Title: Cricetulus griseus Kinesin light chain (Klc2) [G3I2F0]

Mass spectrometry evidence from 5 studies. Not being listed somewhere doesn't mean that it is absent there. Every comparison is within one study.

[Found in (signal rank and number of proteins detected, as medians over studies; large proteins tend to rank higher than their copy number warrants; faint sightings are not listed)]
- CHO cells — #700 of 1100 (1 study)
- CHO-K1 cells — #1600 of 3700 (4 studies, 560 to 2900)
- CHO-K1GS cells — #2300 of 4700 (1 study)